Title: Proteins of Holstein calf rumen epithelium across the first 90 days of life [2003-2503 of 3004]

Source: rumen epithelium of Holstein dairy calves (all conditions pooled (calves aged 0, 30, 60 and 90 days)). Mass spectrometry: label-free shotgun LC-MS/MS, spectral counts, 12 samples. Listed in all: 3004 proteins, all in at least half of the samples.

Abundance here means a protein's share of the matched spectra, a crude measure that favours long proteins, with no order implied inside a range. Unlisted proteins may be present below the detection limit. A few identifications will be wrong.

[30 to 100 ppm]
gene	protein_name
A0AAA9SJW2	Elongation factor 1-alpha
A0AAF6YRD4	NADH dehydrogenase [ubiquinone] 1 alpha subcomplex subunit 3
ABCB7	Iron-sulfur clusters transporter ABCB7, mitochondrial
ABHD10	Palmitoyl-protein thioesterase ABHD10, mitochondrial
ABI1	Abl interactor 1
ABR	Active breakpoint cluster region-related protein
ACBD3	Golgi resident protein GCP60
ACOX1	Peroxisomal acyl-coenzyme A oxidase 1
ACP1	Low molecular weight phosphotyrosine protein phosphatase
ACSF3	Malonate--CoA ligase ACSF3, mitochondrial
ACTR1B	Beta-centractin
ADRM1	Proteasomal ubiquitin receptor ADRM1
AGPAT5	1-acylglycerol-3-phosphate O-acyltransferase 5
AIF1	Allograft inflammatory factor 1
ALDH3A2	Aldehyde dehydrogenase family 3 member A2
AMACR	Solute carrier family 45 member 2
AMDHD2	N-acetylglucosamine-6-phosphate deacetylase
ANKRD13A	Ankyrin repeat domain 13A
ANKRD22	Ankyrin repeat domain 22
ANP32E	Acidic leucine-rich nuclear phosphoprotein 32 family member
AP1M1	AP-1 complex subunit mu-1
APOC3	Apolipoprotein C-III
APOO	MICOS complex subunit MIC26
APPL1	DCC-interacting protein 13-alpha
AQP1	Aquaporin-1
ARHGEF7	Rho guanine nucleotide exchange factor 7
ARPIN	Arpin
ATAD1	Outer mitochondrial transmembrane helix translocase
ATL2	Atlastin GTPase 2
ATP13A1	Endoplasmic reticulum transmembrane helix translocase
ATP5F1E	ATP synthase F(1) complex subunit epsilon, mitochondrial
ATP6V1D	V-type proton ATPase subunit D
ATP6V1F	V-type proton ATPase subunit F
AUH	AU RNA binding methylglutaconyl-CoA hydratase
AUP1	Lipid droplet-regulating VLDL assembly factor AUP1
AZU1	Azurocidin
B5B0D4	Beta-lactoglobulin
BCCIP	BRCA2 and CDKN1A-interacting protein
BoLA-DQB	BoLa class II histocompatibility antigen, DQB*0101 beta chain
BRI3BP	BRI3 binding protein
BST1	ADP-ribosyl cyclase/cyclic ADP-ribose hydrolase
BUD31	Protein BUD31 homolog
C1QB	Complement C1q subcomponent subunit B
C4BPA	C4b-binding protein alpha chain
CARKL	Sedoheptulokinase
CARM1	Histone-arginine methyltransferase CARM1
CASP3	Caspase-3
CAST	Calpastatin
CCDC25	Coiled-coil domain-containing protein 25
CD14	Monocyte differentiation antigen CD14
CD47	Leukocyte surface antigen CD47
CD58	CD58 molecule
CD81	CD81 antigen
CD82	CD82 antigen
CD99	CD99 molecule
CDC42BPB	Serine/threonine-protein kinase MRCK beta
CDH13	Cadherin-13
CDK1	Cyclin-dependent kinase 1
CDK5	Cyclin-dependent kinase 5
CDV3	CDV3 homolog
CFI	Complement factor I
CHCHD4	Mitochondrial intermembrane space import and assembly protein 40
CHMP1A	Charged multivesicular body protein 1A
CHMP3	Charged multivesicular body protein 3
CHMP4A	Charged multivesicular body protein 4a
CHMP5	Charged multivesicular body protein 5
CLPX	ATP-dependent clpX-like chaperone, mitochondrial
CMAS	N-acylneuraminate cytidylyltransferase
CNPY4	Protein canopy homolog 4
COA3	Cytochrome c oxidase assembly factor 3 homolog, mitochondrial
COL4A2	Collagen alpha-2(IV) chain
COL5A1	Collagen type V alpha 1 chain
COMT	Catechol O-methyltransferase
COPG2	Coatomer subunit gamma-2
COPS5	COP9 signalosome complex subunit 5
COPS8	COP9 signalosome complex subunit 8
COPZ1	Coatomer subunit zeta-1
COQ5	2-methoxy-6-polyprenyl-1,4-benzoquinol methylase, mitochondrial
COQ6	Ubiquinone biosynthesis monooxygenase COQ6, mitochondrial
CORO7	Coronin-7
COX6A1	Cytochrome c oxidase subunit 6A1, mitochondrial
COX7A2	Cytochrome c oxidase subunit 7A2, mitochondrial
CPSF7	Cleavage and polyadenylation specificity factor subunit 7
CRELD2	Protein disulfide isomerase CRELD2
CSNK2A2	Casein kinase II subunit alpha'
CSRP2	Cysteine and glycine-rich protein 2
CTNNBL1	Beta-catenin-like protein 1
CTPS2	CTP synthase 2
CYB5R1	NADH-cytochrome b5 reductase 1
CYRIB	CYFIP-related Rac1 interactor B
D2HGDH	D-2-hydroxyglutarate dehydrogenase, mitochondrial
DAG1	Dystroglycan 1
DAPL1	Death-associated protein-like 1
DAZAP1	DAZ-associated protein 1
DCUN1D1	DCN1-like protein
DFFA	DNA fragmentation factor subunit alpha
DHODH	Dihydroorotate dehydrogenase (quinone), mitochondrial
DIP2B	Disco interacting B
DNAJA3	DnaJ homolog subfamily A member 3, mitochondrial
DNAJB4	DnaJ homolog subfamily B member 4
DNAJB6	DnaJ homolog subfamily B member 6
DNAJC19	Mitochondrial import inner membrane translocase subunit TIM14
DPM1	Dolichol-phosphate mannosyltransferase subunit 1
DPM3	Dolichol-phosphate mannosyltransferase subunit 3
DRG2	Developmentally-regulated GTP-binding protein 2
DTYMK	dTMP kinase
DUOXA2	Dual oxidase maturation factor 2
DYNLT3	Dynein light chain Tctex-type 3
EBP	EBP cholestenol delta-isomerase
ECHDC2	Enoyl-CoA hydratase domain-containing protein 2, mitochondrial
EDC4	Enhancer of mRNA-decapping protein 4
EGLN1	hypoxia-inducible factor-proline dioxygenase
EIF2B1	Translation initiation factor eIF2B subunit alpha
EIF2B2	Translation initiation factor eIF2B subunit beta
EMC2	ER membrane protein complex subunit 2
EMC3	ER membrane protein complex subunit 3
EMC8	ER membrane protein complex subunit 8
EMILIN3	Elastin microfibril interfacer 3
ENOPH1	Enolase-phosphatase E1
EPB41	Protein 4.1
EPB41L3	Protein 4.1
EPHX2	Epoxide hydrolase 2
EPM2AIP1	EPM2A interacting protein 1
EPN1	Epsin 1
ERGIC1	Endoplasmic reticulum-Golgi intermediate compartment protein
ERLIN1	Erlin
ESRP2	Epithelial splicing regulatory protein 2
EXOC4	Exocyst complex component Sec8
F13A1	Coagulation factor XIII A chain
FAF2	FAS-associated factor 2
FAM3D	FAM3 metabolism regulating signaling molecule D
FAM83B	Family with sequence similarity 83 member B
FAM98A	Family with sequence similarity 98 member A
FAU	Small ribosomal subunit protein eS30
FBXO22	F-box protein 22
FCSK	L-fucose kinase
FHL3	Four and a half LIM domains protein 3
FKBP15	peptidylprolyl isomerase
FKBP5	peptidylprolyl isomerase
FN3KRP	protein-ribulosamine 3-kinase
FOCAD	Focadhesin
G3BP2	Ras GTPase-activating protein-binding protein 2
G3N0S9	Sushi domain-containing protein
G3X833	HIG1 hypoxia inducible domain family member 1A
GAPVD1	GTPase-activating protein and VPS9 domain-containing protein 1
GCDH	Glutaryl-CoA dehydrogenase, mitochondrial
GCHFR	GTP cyclohydrolase 1 feedback regulatory protein
GCLC	Glutamate--cysteine ligase
GDA	Guanine deaminase
GET4	Golgi to ER traffic protein 4 homolog
GGCT	Gamma-glutamylcyclotransferase
GLRX5	Glutaredoxin-related protein 5, mitochondrial
GLS	glutaminase
GLUL	Glutamine synthetase
GNG5	Guanine nucleotide-binding protein G(I)/G(S)/G(O) subunit gamma-5
GPT2	alanine transaminase
GPX7	Glutathione peroxidase 7
GSTK1	Glutathione S-transferase kappa
GYS1	Glycogen [starch] synthase, muscle
H2BC3	Histone H2B
HACD3	Very-long-chain (3R)-3-hydroxyacyl-CoA dehydratase 3
HDAC2	Histone deacetylase 2
HEBP2	Heme-binding protein 2
HECTD1	E3 ubiquitin-protein ligase
HECW2	HECT-type E3 ubiquitin transferase
HIGD2A	HIG1 domain family, member 2A
HK2	Hexokinase-2
HKDC1	Hexokinase-2
HLA-DRB4	Major histocompatibility complex, class II, DR beta 4
HM13	Histocompatibility minor 13
HMBS	Porphobilinogen deaminase
HMGN1	Non-histone chromosomal protein HMG-14
HNRNPDL	Heterogeneous nuclear ribonucleoprotein D-like
HOPX	Homeodomain-only protein
HSBP1	Heat shock factor-binding protein 1
HTRA2	Serine protease HTRA2, mitochondrial
IFIT5	Interferon-induced protein with tetratricopeptide repeats 5
IGLL1	IGLL1 protein
IPO9	Importin 9
ISOC1	Isochorismatase domain-containing protein 1
ITGA1	Integrin alpha-1
ITIH3	Inter-alpha-trypsin inhibitor heavy chain H3
ITPA	Inosine triphosphate pyrophosphatase
J9QDG1	Periostin variant 3
KDM1A	Lysine-specific histone demethylase
KYAT1	Kynurenine aminotransferase 1
LACTB	Serine beta-lactamase-like protein LACTB, mitochondrial
LAMP1	Lysosome-associated membrane glycoprotein 1
LANCL2	LanC-like protein 2
LAP	Lingual antimicrobial peptide
LARP7	La-related protein 7
LBP	Lipopolysaccharide-binding protein
LBR	Delta(14)-sterol reductase LBR
LIMS1	LIM and senescent cell antigen-like-containing domain protein 1
LLGL1	Lethal(2) giant larvae protein homolog 1
LOC101903026	Low molecular weight phosphotyrosine protein phosphatase
LOC101904481	Tropomyosin alpha-4 chain
LOC785762	NADP-dependent oxidoreductase domain-containing protein
LOC786350	Protein S100
LOX	Protein-lysine 6-oxidase
LPO	Lactoperoxidase
LRBA	Lipopolysaccharide-responsive and beige-like anchor protein
LSM14A	Protein LSM14 homolog A
LSM2	U6 snRNA-associated Sm-like protein LSm2
LSP1	Lymphocyte specific protein 1
LSS	Lanosterol synthase
LUC7L3	Luc7-like protein 3
LY6D	Lymphocyte antigen 6D
LY6G6C	Lymphocyte antigen 6 complex locus protein G6c
LYAR	Cell growth-regulating nucleolar protein
MAGT1	Dolichyl-diphosphooligosaccharide--protein glycosyltransferase subunit MAGT1
MAN2B1	Lysosomal alpha-mannosidase
MAP4K4	non-specific serine/threonine protein kinase
MAPKAPK3	MAP kinase-activated protein kinase 3
MAPRE2	Microtubule-associated protein RP/EB family member 2
MARCKSL1	MARCKS-related protein
MCU	Calcium uniporter protein
MECR	Enoyl-[acyl-carrier-protein] reductase, mitochondrial
MEIS1	Meis homeobox 1
MFAP2	Microfibrillar-associated protein 2
MGC139150	MGC139150 protein
MICALL1	MICAL-like protein 1
MICOS13	MICOS complex subunit MIC13
MIEN1	Migration and invasion enhancer 1
MLF2	Myeloid leukemia factor 2
MLLT6	MLLT6, PHD finger containing
MMS19	MMS19 nucleotide excision repair protein homolog
MOBKL3	MOB-like protein phocein
MRPL11	Large ribosomal subunit protein uL11m
MRPL13	Large ribosomal subunit protein uL13m
MRPL15	Large ribosomal subunit protein uL15m
MRPL19	Large ribosomal subunit protein bL19m
MRPL22	Large ribosomal subunit protein uL22m
MRPL27	Large ribosomal subunit protein bL27m
MRPL28	Large ribosomal subunit protein bL28m
MRPL3	Large ribosomal subunit protein uL3m
MRPL30	Large ribosomal subunit protein uL30m
MRPL38	Large ribosomal subunit protein mL38
MRPL39	Large ribosomal subunit protein mL39
MRPL4	Large ribosomal subunit protein uL4m
MRPL41	MRPL41 protein
MRPL44	Large ribosomal subunit protein mL44
MRPL46	Large ribosomal subunit protein mL46
MRPL47	Large ribosomal subunit protein uL29m
MRPL48	Large ribosomal subunit protein mL48
MRPL53	Large ribosomal subunit protein mL53
MRPL57	Large ribosomal subunit protein mL63
MRPS11	Small ribosomal subunit protein uS11m
MRPS18B	Small ribosomal subunit protein mS40
MRPS2	Small ribosomal subunit protein uS2m
MRPS23	Small ribosomal subunit protein mS23
MRPS35	Small ribosomal subunit protein mS35
MRPS5	Small ribosomal subunit protein uS5m
MRPS7	Small ribosomal subunit protein uS7m
MRPS9	Small ribosomal subunit protein uS9m
MT-CO1	Cytochrome c oxidase subunit 1
MT-ND5	NADH-ubiquinone oxidoreductase chain 5
MTREX	RNA helicase
MTX1	Metaxin-1
MUSTN1	Musculoskeletal embryonic nuclear protein 1
MVK	Mevalonate kinase
MYADM	Myeloid associated differentiation marker
MYG1	MYG1 exonuclease
NAA25	N-alpha-acetyltransferase 25, NatB auxiliary subunit
NAE1	NEDD8-activating enzyme E1 regulatory subunit
NAGA	Alpha-N-acetylgalactosaminidase
NAMPT	Nicotinamide phosphoribosyltransferase
NAPG	Gamma-soluble NSF attachment protein
NDUFA4	Cytochrome c oxidase subunit NDUFA4
NDUFB1	NADH dehydrogenase [ubiquinone] 1 beta subcomplex subunit 1
NDUFB4	NADH dehydrogenase [ubiquinone] 1 beta subcomplex subunit 4
NECAP2	Adaptin ear-binding coat-associated protein 2
NECTIN2	Nectin cell adhesion molecule 2
NEDD8	Ubiquitin-like protein NEDD8
NFKB1	Nuclear factor NF-kappa-B p105 subunit
NIF3L1	NIF3-like protein 1
NIFK	MKI67 FHA domain-interacting nucleolar phosphoprotein
NOP2	Nucleolar protein 1
NPC2	NPC intracellular cholesterol transporter 2
NRBP1	Nuclear receptor-binding protein
NRM	Nurim
NSUN2	tRNA (cytosine(34)-C(5))-methyltransferase
NT5C	5', 3'-nucleotidase, cytosolic
NT5DC1	5'-nucleotidase domain-containing protein 1
NUCKS1	Nuclear ubiquitous casein and cyclin-dependent kinase substrate 1
NUDT16	U8 snoRNA-decapping enzyme
NUMB	Protein numb homolog
NUP133	Nuclear pore complex protein Nup133
NUP160	Nucleoporin 160
NUP205	Nucleoporin 205
NUP35	Nucleoporin NUP53
NUP43	Nucleoporin 43
NUP88	Nucleoporin 88
OAS1	2'-5' oligoadenylate synthase
OBP	Lipocalin/cytosolic fatty-acid binding domain-containing protein
OCLN	Occludin
OGT	UDP-N-acetylglucosamine--peptide N-acetylglucosaminyltransferase 110 kDa subunit
OTUB2	ubiquitinyl hydrolase 1
OXA1L	Mitochondrial inner membrane protein OXA1L
P3H1	procollagen-proline 3-dioxygenase
P4HA2	procollagen-proline 4-dioxygenase
P52898	Dihydrodiol dehydrogenase 3
PACSIN3	Protein kinase C and casein kinase substrate in neurons 3
PAIP1	Polyadenylate-binding protein-interacting protein 1
PALMD	Palmdelphin
PAWR	Pro-apoptotic WT1 regulator
PAX9	Paired box protein Pax-9
PBDC1	Polysaccharide biosynthesis domain containing 1
PBX1	Pre-B-cell leukemia transcription factor 1
PCBD1	Pterin-4-alpha-carbinolamine dehydratase
PCYT1A	choline-phosphate cytidylyltransferase
PCYT2	Ethanolamine-phosphate cytidylyltransferase
PDCL3	Phosducin-like protein 3
PDLIM4	PDZ and LIM domain protein 4
PDZD11	PDZ domain-containing protein 11
PELP1	Proline, glutamate and leucine rich protein 1
PFDN4	Prefoldin subunit 4
PFKM	ATP-dependent 6-phosphofructokinase, muscle type
PHF5A	PHD finger protein 5A
PIP	Prolactin-inducible protein homolog
PITHD1	PITH domain-containing protein 1
PITRM1	Pitrilysin metalloproteinase 1
PKP2	Plakophilin-2
PLGRKT	Plasminogen receptor with a C-terminal lysine
PLP2	Proteolipid protein 2
PLPBP	Pyridoxal phosphate homeostasis protein
PLRG1	Pleiotropic regulator 1
POLDIP3	Polymerase delta-interacting protein 3
POLR2E	DNA-directed RNA polymerases I, II, and III subunit RPABC1
PON2	Serum paraoxonase/arylesterase 2
PPIL1	Peptidyl-prolyl cis-trans isomerase-like 1
PPM1G	Protein phosphatase 1G
PPP1CA	Serine/threonine-protein phosphatase PP1-alpha catalytic subunit
PPP1R12A	Protein phosphatase 1 regulatory subunit
PPP6R3	Protein phosphatase 6 regulatory subunit 3
PRKAG1	5'-AMP-activated protein kinase subunit gamma-1
PRKAR2B	cAMP-dependent protein kinase type II-beta regulatory subunit
PRKCI	Protein kinase C
PROM2	Prominin 2
PRORSD1	Prolyl-tRNA synthetase associated domain-containing protein 1
PRPF31	U4/U6 small nuclear ribonucleoprotein Prp31
PRRC1	Protein PRRC1
PRSS27	tryptase
PSMG1	Proteasome assembly chaperone 1
PSMG2	Proteasome assembly chaperone 2
PSMG4	Proteasome assembly chaperone 4
PTCD3	Small ribosomal subunit protein mS39
PTGIS	Prostacyclin synthase
PTMS	Parathymosin
PTPN23	Tyrosine-protein phosphatase non-receptor type 23
PTRHD1	Putative peptidyl-tRNA hydrolase PTRHD1
PYCARD	Apoptosis-associated speck-like protein containing a CARD
Q29437	Primary amine oxidase, liver isozyme
Q2KIU3	Protein HP-25 homolog 2
Q32T06	Endopin 2C
RAB11FIP1	Rab11 family-interacting protein 1
RAB24	Ras-related protein Rab-24
RAB35	Ras-related protein Rab-35
RAB5A	Ras-related protein Rab-5A
RABEP2	Rab GTPase-binding effector protein 2
RAD23A	UV excision repair protein RAD23 homolog A
RALA	small monomeric GTPase
RAP1A	Ras-related protein Rap-1A
RAP2C	Ras-related protein Rap-2c
RBKS	Ribokinase
RBM3	RNA binding motif protein 3
RCN2	Reticulocalbin-2
RER1	Protein RER1
REXO2	Oligoribonuclease, mitochondrial
RMDN1	Regulator of microtubule dynamics protein 1
RNF114	E3 ubiquitin-protein ligase RNF114
RNPS1	RNA-binding protein with serine-rich domain 1
RO60	RNA-binding protein RO60
RPA3	Replication protein A 14 kDa subunit
RPL29	Large ribosomal subunit protein eL29
RPLP1	Large ribosomal subunit protein P1
RRAGA	Ras-related GTP-binding protein A
S100A13	Protein S100-A13
SAP18	Histone deacetylase complex subunit SAP18
SARG	Specifically androgen-regulated gene protein
SART1	Spliceosome associated factor 1, recruiter of U4/U6.U5 tri-snRNP
SCARB2	Scavenger receptor class B member 2
SCO2	Protein SCO2 homolog, mitochondrial
SCPEP1	Carboxypeptidase
SDCBP2	Syndecan binding protein 2
SDF2L1	Stromal cell-derived factor 2-like protein 1
SDHC	Succinate dehydrogenase cytochrome b560 subunit, mitochondrial
SDHD	Succinate dehydrogenase [ubiquinone] cytochrome b small subunit, mitochondrial
SEC24D	SEC24 homolog D, COPII coat complex component
SEC61B	SEC61 translocon subunit beta
SEC62	Translocation protein SEC62
SEC63	Translocation protein SEC63 homolog
SEH1L	Nucleoporin SEH1
SEL1L	Protein sel-1 homolog 1
SELENOW	Selenoprotein W
SEPTIN5	Septin-5
SERF2	Small EDRK-rich factor 2
SERPINA3-5	Serpin A3-5
SERPINA5	Plasma serine protease inhibitor
SF3A2	Splicing factor 3A subunit 2
SF3B6	Splicing factor 3B subunit 6
SHC1	SHC-transforming protein 1
SIRT5	NAD-dependent protein deacylase sirtuin-5, mitochondrial
SKIC2	SKI2 subunit of superkiller complex
SLC14A1	Urea transporter 1
SLC29A1	Solute carrier family 29 member 1
SLC3A2	SLC3A2 protein
SLC9A3	Sodium/hydrogen exchanger
SLTM	SAFB-like transcription modulator
SMAP1	Small ArfGAP 1
SMARCA2	SWI/SNF related, matrix associated, actin dependent regulator of chromatin, subfamily a, member 2
SMARCC1	SWI/SNF related, matrix associated, actin dependent regulator of chromatin subfamily c member 1
SMIM20	Small integral membrane protein 20
SMNDC1	Survival of motor neuron-related-splicing factor 30
SMS	Spermine synthase
SNAP29	Synaptosomal-associated protein 29
SNRPB2	U1 small nuclear ribonucleoprotein A
SNRPC	U1 small nuclear ribonucleoprotein C
SNRPE	Small nuclear ribonucleoprotein E
SNRPG	Small nuclear ribonucleoprotein G
SNTB2	Beta-2-syntrophin
SNX9	Sorting nexin
SOAT1	O-acyltransferase
SON	Protein SON
SORT1	Sortilin
SPAG9	C-Jun-amino-terminal kinase-interacting protein 4
SPATS2L	Spermatosis associated serine rich 2 like
SPCS1	Signal peptidase complex subunit 1
SPCS3	Signal peptidase complex subunit 3
SQSTM1	Sequestosome 1
SRP19	Signal recognition particle 19 kDa protein
SRPK1	SRSF protein kinase 1
SRPRA	Signal recognition particle receptor subunit alpha
SRRM1	Serine/arginine repetitive matrix protein 1
SRRM2	Serine/arginine repetitive matrix 2
SRSF10	Serine and arginine rich splicing factor 10
SRSF11	Serine and arginine rich splicing factor 11
STAP2	Signal transducing adaptor family member 2
STARD5	StAR-related lipid transfer protein 5
STIM1	Stromal interaction molecule 1
STK38L	non-specific serine/threonine protein kinase
STRN	Striatin
STX12	Syntaxin-12
STX17	Syntaxin-17
STX7	Syntaxin-7
SUMO1	Small ubiquitin-related modifier 1
SUMO2	Small ubiquitin-related modifier 2
SUPT5H	Transcription elongation factor SPT5
SUSD2	Sushi domain containing 2
SYNPO2	Synaptopodin-2
TACC2	Transforming acidic coiled-coil containing protein 2
TBC1D15	TBC1 domain family member 15
TBL2	Transducin beta-like protein 2
TCAF2	TRPM8 channel-associated factor 2
TCOF1	Treacle ribosome biosis factor 1
TFAM	Transcription factor A, mitochondrial
TGM5	Protein-glutamine gamma-glutamyltransferase 5
THBS4	Thrombospondin-4
THEM4	Acyl-coenzyme A thioesterase THEM4
THYN1	Thymocyte nuclear protein 1
TIMM9	Mitochondrial import inner membrane translocase subunit Tim9
TMBIM1	PP1201 protein
TMCO1	Calcium load-activated calcium channel
TMEM109	Transmembrane protein 109
TMEM11	Transmembrane protein 11, mitochondrial
TMEM214	Transmembrane protein 214
TMEM256	Transmembrane protein 256
TMEM79	Transmembrane protein 79
TMX4	TMX4 protein
TNPO2	Transportin 2
TOM1L2	Target of myb1 like 2 membrane trafficking protein
TOMM22	Mitochondrial import receptor subunit TOM22 homolog
TOMM5	Mitochondrial import receptor subunit TOM5 homolog
TP53RK	non-specific serine/threonine protein kinase
TPM2	Tropomyosin beta chain
TPM3	Tropomyosin alpha-3 chain
TPP1	Tripeptidyl-peptidase 1
TRAPPC3	Trafficking protein particle complex subunit 3
TRMT112	Multifunctional methyltransferase subunit TRM112-like protein
TSPO	Translocator protein
TTC1	Tetratricopeptide repeat protein 1
TUBB3	Tubulin beta-3 chain
TUBG1	Tubulin gamma-1 chain
TUFT1	Tuftelin
UBL4A	Ubiquitin-like protein 4A
UBXN4	UBX domain-containing protein 4
UFM1	Ubiquitin-fold modifier 1
UGT2A1	glucuronosyltransferase
VBP1	Prefoldin subunit 3
VKORC1	Vitamin K epoxide reductase complex subunit 1
VSIG10L	V-set and immunoglobulin domain containing 10 like
VSNL1	Visinin-like protein 1
WASF2	Actin-binding protein WASF2
WDR18	WD repeat-containing protein 18
WDR5	WD repeat-containing protein 5
YAP1	Transcriptional coactivator YAP1
ZBTB8OS	Protein archease
ZFPL1	Zinc finger protein-like 1
ZMPSTE24	CAAX prenyl protease
ZNF207	Zinc finger protein 207
ZNRD2	Family with sequence similarity 89 member B